Mfsd10 (Major facilitator superfamily domain containing 10), Rattus norvegicus

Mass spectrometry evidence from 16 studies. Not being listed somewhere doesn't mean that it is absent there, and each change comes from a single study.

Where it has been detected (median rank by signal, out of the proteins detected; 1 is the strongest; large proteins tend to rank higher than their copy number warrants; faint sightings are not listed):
• NR8383 cells; #1700 of 6000 (1 study)
• astrocytes; #1600 of 3700 (1 study)
• bone marrow mesenchymal stromal cells; #2500 of 7300 (1 study)
• heart primordium; #2800 of 7200 (1 study)
• atrial cardiomyocytes; #2200 of 4400 (1 study)
• PC12 cells; #2200 of 3600 (1 study)
• primitive heart tube; #3300 of 7100 (1 study)
• glomerulus; #3200 of 6200 (1 study)
• INS-1E cells; #4200 of 10000 (1 study)
• cultured neuronal cells; #3400 of 6300 (1 study)
• INS-1 cells; #2900 of 4600 (1 study)
• kidney tubules; #3500 of 5900 (1 study)
• neurointermediate lobe of pituitary; #4300 of 7400 (2 studies, 4000 to 4600)
• heart; #4600 of 6700 (1 study)
• hippocampus; #5600 of 8500 (2 studies, 5500 to 5600)

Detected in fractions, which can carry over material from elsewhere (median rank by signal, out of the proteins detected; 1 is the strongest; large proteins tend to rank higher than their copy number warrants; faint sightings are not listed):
• L6 myoblasts, membranes; #700 of 6200 (1 study)
• INS-1E cells, membranes; #2400 of 9300 (1 study)

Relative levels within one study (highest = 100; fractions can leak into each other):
• fractions of INS-1E cells: membranes 100, whole 47, nucleus 37

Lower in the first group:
• 3 days of differentiation vs undifferentiated myoblasts — membrane-enriched fraction of rat L6 myoblast cell line differentiated into myotubes — 2x (n=3)
• 7-day myotubes vs undifferentiated myoblasts — membrane-enriched fraction of rat L6 myoblast cell line differentiated into myotubes — 2.6x (n=3)

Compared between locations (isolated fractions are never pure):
• membrane fraction vs total lysate — Rattus norvegicus INS-1E cells — 1.8x higher (n=3)